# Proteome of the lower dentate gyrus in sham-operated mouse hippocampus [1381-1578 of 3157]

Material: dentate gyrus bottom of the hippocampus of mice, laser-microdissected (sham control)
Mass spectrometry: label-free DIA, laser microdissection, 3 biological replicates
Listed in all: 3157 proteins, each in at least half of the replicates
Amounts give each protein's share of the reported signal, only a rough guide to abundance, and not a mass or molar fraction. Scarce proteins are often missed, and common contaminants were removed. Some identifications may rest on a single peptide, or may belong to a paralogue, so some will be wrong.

| Gene | Protein name | Amount (ppm) |
| --- | --- | --- |
| Tmem109 | Voltage-gated monoatomic cation channel TMEM109 | 75 |
| Tpt1 | Translationally-controlled tumor protein | 75 |
| Nagk | N-acetyl-D-glucosamine kinase | 75 |
| Snx3 | Sorting nexin-3 | 75 |
| Pycr3 | Pyrroline-5-carboxylate reductase 3 | 75 |
| Selenbp1/Selenbp2 | Methanethiol oxidase | 75 |
| Stx16 | Syntaxin-16 | 74 |
| Lrrc59 | Leucine-rich repeat-containing protein 59 | 74 |
| Prxl2a | Peroxiredoxin-like 2A | 74 |
| Hebp1 | Heme-binding protein 1 | 74 |
| Sf3b6 | Splicing factor 3B subunit 6 | 74 |
| Atad1 | Outer mitochondrial transmembrane helix translocase | 74 |
| Mfn2 | Mitofusin-2 | 74 |
| Kiaa0513 | Uncharacterized protein KIAA0513 | 74 |
| Gna13 | Guanine nucleotide-binding protein subunit alpha-13 | 74 |
| Bcat2 | Branched-chain-amino-acid aminotransferase, mitochondrial | 74 |
| Aak1 | AP2-associated protein kinase 1 | 74 |
| Hnrnpa0 | Heterogeneous nuclear ribonucleoprotein A0 | 74 |
| Map2k6 | Dual specificity mitogen-activated protein kinase kinase 6 | 74 |
| Ssbp1 | Single-stranded DNA-binding protein, mitochondrial | 74 |
| Mthfd1l | Monofunctional C1-tetrahydrofolate synthase, mitochondrial | 73 |
| Sirt2 | NAD-dependent protein deacetylase sirtuin-2 | 73 |
| Scg2 | Secretogranin-2 | 73 |
| Mrpl37 | Large ribosomal subunit protein mL37 | 73 |
| Epn1 | Epsin-1 | 73 |
| Kif5c | Kinesin heavy chain isoform 5C | 73 |
| Cacng8 | Voltage-dependent calcium channel gamma-8 subunit | 73 |
| Gnl1 | Guanine nucleotide-binding protein-like 1 | 73 |
| Irgq | Immunity-related GTPase family Q protein | 73 |
| Ica1 | Islet cell autoantigen 1 | 73 |
| Tardbp | TAR DNA-binding protein 43 | 72 |
| Hagh | Hydroxyacylglutathione hydrolase, mitochondrial | 72 |
| Kifbp | KIF-binding protein | 72 |
| Cpne1 | Copine-1 | 72 |
| Crtac1 | Cartilage acidic protein 1 | 72 |
| Itsn1 | Intersectin-1 | 72 |
| Enah | Protein enabled homolog | 72 |
| Tnpo2 | Transportin-2 | 71 |
| Fkbp8 | Peptidyl-prolyl cis-trans isomerase FKBP8 | 71 |
| Psmd9 | 26S proteasome non-ATPase regulatory subunit 9 | 71 |
| Rcc1 | Regulator of chromosome condensation | 71 |
| Trappc6b | Trafficking protein particle complex subunit 6B | 71 |
| Ngef | Ephexin-1 | 71 |
| Alyref | THO complex subunit 4 | 71 |
| Pacs1 | Phosphofurin acidic cluster sorting protein 1 | 70 |
| Scai | Protein SCAI | 70 |
| Drap1 | Dr1-associated corepressor | 70 |
| Atl3 | Atlastin-3 | 70 |
| G6pdx | Glucose-6-phosphate 1-dehydrogenase X | 70 |
| Safb | Scaffold attachment factor B1 | 70 |
| Nt5c | 5'(3')-deoxyribonucleotidase, cytosolic type | 70 |
| Prep | Prolyl endopeptidase | 70 |
| Apoo | MICOS complex subunit Mic26 | 70 |
| Ak2 | Adenylate kinase 2, mitochondrial | 70 |
| Paip1 | Polyadenylate-binding protein-interacting protein 1 | 70 |
| Sgip1 | SH3-containing GRB2-like protein 3-interacting protein 1 | 70 |
| Wasf3 | Actin-binding protein WASF3 | 70 |
| Rragd/Rragc | Ras-related GTP-binding protein D | 70 |
| Cab39 | Calcium-binding protein 39 | 70 |
| Stxbp5l | Syntaxin-binding protein 5-like | 70 |
| Fam169a | Soluble lamin-associated protein of 75 kDa | 69 |
| Braf | Serine/threonine-protein kinase B-raf | 69 |
| Dctn6 | Dynactin subunit 6 | 69 |
| Grin2a | Glutamate receptor ionotropic, NMDA 2A | 69 |
| Actc1/Acta1 | Actin, alpha cardiac muscle 1 | 69 |
| Sf3a1 | Splicing factor 3A subunit 1 | 69 |
| Mesd | LRP chaperone MESD | 69 |
| Nisch | Nischarin | 69 |
| Twf2 | Twinfilin-2 | 69 |
| Myg1 | MYG1 exonuclease | 69 |
| Erlin2 | Erlin-2 | 69 |
| Acad8 | Isobutyryl-CoA dehydrogenase, mitochondrial | 68 |
| Rabif | Guanine nucleotide exchange factor MSS4 | 68 |
| Dnajb11 | DnaJ homolog subfamily B member 11 | 68 |
| Eif4e | Eukaryotic translation initiation factor 4E | 68 |
| Cbr4 | 3-oxoacyl-[acyl-carrier-protein] reductase | 68 |
| Rab10 | Ras-related protein Rab-10 | 68 |
| Cops8 | COP9 signalosome complex subunit 8 | 68 |
| Stxbp6 | Syntaxin-binding protein 6 | 68 |
| Syne1 | Nesprin-1 | 67 |
| Spr | Sepiapterin reductase | 67 |
| Cacna1e | Voltage-dependent R-type calcium channel subunit alpha-1E | 67 |
| RTRAF | RNA transcription, translation and transport factor protein | 67 |
| Tsg101 | Tumor susceptibility gene 101 protein | 67 |
| Nid1 | Nidogen-1 | 67 |
| Atad3a | ATPase family AAA domain-containing protein 3A | 67 |
| Snrpa1 | U2 small nuclear ribonucleoprotein A' | 67 |
| Macf1 | Microtubule-actin cross-linking factor 1, isoforms 1/2/3/4 | 67 |
| Ptpre | Receptor-type tyrosine-protein phosphatase epsilon | 67 |
| Tom1l2 | TOM1-like protein 2 | 67 |
| Ccdc127 | Coiled-coil domain-containing protein 127 | 66 |
| Tbca | Tubulin-specific chaperone A | 66 |
| Sec31a | Protein transport protein Sec31A | 66 |
| Q91V76 | Ester hydrolase C11orf54 homolog | 66 |
| Fkbp4 | Peptidyl-prolyl cis-trans isomerase FKBP4 | 66 |
| Tra2a | Transformer-2 protein homolog alpha | 66 |
| Slc25a23 | Mitochondrial adenyl nucleotide antiporter SLC25A23 | 66 |
| Jph3 | Junctophilin-3 | 66 |
| Lamc1 | Laminin subunit gamma-1 | 66 |
| Mtcl3 | Microtubule cross-linking factor 3 | 66 |
| Gmppb | Mannose-1-phosphate guanylyltransferase catalytic subunit beta | 66 |
| Cox5a | Cytochrome c oxidase subunit 5A, mitochondrial | 66 |
| Lars1 | Leucine--tRNA ligase, cytoplasmic | 66 |
| Xpnpep1 | Xaa-Pro aminopeptidase 1 | 66 |
| Kif21a | Kinesin-like protein KIF21A | 66 |
| Dync1i1 | Cytoplasmic dynein 1 intermediate chain 1 | 66 |
| Xpo7 | Exportin-7 | 66 |
| Pck2 | Phosphoenolpyruvate carboxykinase [GTP], mitochondrial | 66 |
| Txndc12 | Thioredoxin domain-containing protein 12 | 66 |
| Slc7a5 | Large neutral amino acids transporter small subunit 1 | 66 |
| Slc1a4 | Neutral amino acid transporter A | 66 |
| Sh3glb1 | Endophilin-B1 | 66 |
| Top1 | DNA topoisomerase 1 | 65 |
| Nfu1 | NFU1 iron-sulfur cluster scaffold homolog, mitochondrial | 65 |
| Nptx1 | Neuronal pentraxin-1 | 65 |
| Caskin1 | Caskin-1 | 65 |
| Ugp2 | UTP--glucose-1-phosphate uridylyltransferase | 65 |
| Rars1 | Arginine--tRNA ligase, cytoplasmic | 65 |
| Sccpdh | Saccharopine dehydrogenase-like oxidoreductase | 65 |
| Farp1 | FERM, ARHGEF and pleckstrin domain-containing protein 1 | 65 |
| Vcl | Vinculin | 65 |
| Rimbp2 | RIMS-binding protein 2 | 65 |
| Api5 | Apoptosis inhibitor 5 | 65 |
| Micu1 | Calcium uptake protein 1, mitochondrial | 65 |
| Nudt2 | Bis(5'-nucleosyl)-tetraphosphatase [asymmetrical] | 65 |
| Qki | KH domain-containing RNA-binding protein QKI | 65 |
| Nck2 | Cytoplasmic protein NCK2 | 65 |
| Coq9 | Ubiquinone biosynthesis protein COQ9, mitochondrial | 64 |
| Tf | Serotransferrin | 64 |
| Coasy | Bifunctional coenzyme A synthase | 64 |
| Prpf8 | Pre-mRNA-processing-splicing factor 8 | 64 |
| Nsun2 | RNA cytosine C(5)-methyltransferase NSUN2 | 64 |
| Apeh | Acylamino-acid-releasing enzyme | 64 |
| Cd81 | CD81 antigen | 64 |
| Tbc1d10b | TBC1 domain family member 10B | 64 |
| Lypla2 | Acyl-protein thioesterase 2 | 64 |
| Dnajb1 | DnaJ homolog subfamily B member 1 | 64 |
| Ptges3 | Prostaglandin E synthase 3 | 64 |
| Wdr54 | WD repeat-containing protein 54 | 64 |
| Xpo1 | Exportin-1 | 63 |
| Prpf40a | Pre-mRNA-processing factor 40 homolog A | 63 |
| Hyou1 | Hypoxia up-regulated protein 1 | 63 |
| Hapln4 | Hyaluronan and proteoglycan link protein 4 | 63 |
| Stt3a | Dolichyl-diphosphooligosaccharide--protein glycosyltransferase subunit STT3A | 63 |
| Iglon5 | IgLON family member 5 | 63 |
| Hsd17b4 | Peroxisomal multifunctional enzyme type 2 | 63 |
| Pgam5 | Serine/threonine-protein phosphatase PGAM5, mitochondrial | 63 |
| Dync1i2 | Cytoplasmic dynein 1 intermediate chain 2 | 63 |
| Tial1 | Nucleolysin TIAR | 63 |
| Ptma | Prothymosin alpha | 63 |
| Trim3 | Tripartite motif-containing protein 3 | 63 |
| Rexo2 | Oligoribonuclease, mitochondrial | 63 |
| Alad | Delta-aminolevulinic acid dehydratase | 63 |
| Serpina1a/Serpina1c | Alpha-1-antitrypsin 1-1 | 63 |
| Gria3 | Glutamate receptor 3 | 63 |
| Ptprj | Receptor-type tyrosine-protein phosphatase eta | 63 |
| Lypla1 | Acyl-protein thioesterase 1 | 63 |
| Sec23ip | SEC23-interacting protein | 63 |
| Lmtk3 | Serine/threonine-protein kinase LMTK3 | 63 |
| Ndufv2 | NADH dehydrogenase [ubiquinone] flavoprotein 2, mitochondrial | 62 |
| Cacna2d3 | Voltage-dependent calcium channel subunit alpha-2/delta-3 | 62 |
| Echdc1 | Ethylmalonyl-CoA decarboxylase | 62 |
| Znf207 | BUB3-interacting and GLEBS motif-containing protein ZNF207 | 62 |
| Fsd1 | Fibronectin type III and SPRY domain-containing protein 1 | 62 |
| Ptrhd1 | Putative peptidyl-tRNA hydrolase PTRHD1 | 62 |
| Timm10b | Mitochondrial import inner membrane translocase subunit Tim10 B | 62 |
| Nop56 | Nucleolar protein 56 | 62 |
| Diras1 | GTP-binding protein Di-Ras1 | 62 |
| Emc8 | ER membrane protein complex subunit 8 | 62 |
| Shfl | Shiftless antiviral inhibitor of ribosomal frameshifting protein homolog | 62 |
| Erp44 | Endoplasmic reticulum resident protein 44 | 62 |
| Clasp2 | CLIP-associating protein 2 | 62 |
| Ncstn | Nicastrin | 62 |
| Stk24 | Serine/threonine-protein kinase 24 | 62 |
| Gnai2 | Guanine nucleotide-binding protein G(i) subunit alpha-2 | 61 |
| Tfrc | Transferrin receptor protein 1 | 61 |
| Phpt1 | 14 kDa phosphohistidine phosphatase | 61 |
| Serpinb6 | Serpin B6 | 61 |
| Vars1 | Valine--tRNA ligase | 61 |
| Bub3 | Mitotic checkpoint protein BUB3 | 61 |
| Rapgef2 | Rap guanine nucleotide exchange factor 2 | 61 |
| Snap47 | Synaptosomal-associated protein 47 | 61 |
| Nfs1 | Cysteine desulfurase | 61 |
| Mecp2 | Methyl-CpG-binding protein 2 | 61 |
| Slc8a1 | Sodium/calcium exchanger 1 | 61 |
| Cnksr2 | Connector enhancer of kinase suppressor of ras 2 | 61 |
| Sec13 | Protein SEC13 homolog | 61 |
| Col4a2 | Collagen alpha-2(IV) chain | 61 |
| Comt | Catechol O-methyltransferase | 61 |
| Akap5 | A-kinase anchor protein 5 | 60 |
| Sugp2 | SURP and G-patch domain-containing protein 2 | 60 |
| Khdrbs2 | KH domain-containing, RNA-binding, signal transduction-associated protein 2 | 60 |
| Alcam | CD166 antigen | 60 |
| Agpat3 | 1-acyl-sn-glycerol-3-phosphate acyltransferase gamma | 60 |
| Gfm1 | Elongation factor G, mitochondrial | 60 |
| Huwe1 | E3 ubiquitin-protein ligase HUWE1 | 60 |
| Chn1 | N-chimaerin | 60 |
| Paics | Bifunctional phosphoribosylaminoimidazole carboxylase/phosphoribosylaminoimidazole succinocarboxamide synthetase | 60 |